== CCZ1 homolog B, vacuolar protein-trafficking and biogenesis-associated (Ccz1b), Rattus norvegicus [A0A140UHX9] ==

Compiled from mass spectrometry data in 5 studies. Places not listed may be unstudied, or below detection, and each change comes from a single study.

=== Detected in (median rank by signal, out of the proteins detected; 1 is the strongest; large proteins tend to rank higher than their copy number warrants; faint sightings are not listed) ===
  heart left ventricle  rank 1700 of 3400 (1 study)
  heart  rank 2400 of 6700 (1 study)
  oligodendrocyte precursor cells  rank 2000 of 3400 (1 study)
  heart primordium  rank 3100 of 7200 (1 study)
  primitive heart tube  rank 3500 of 7100 (1 study)
  neurointermediate lobe of pituitary  rank 3700 of 7000 (1 study)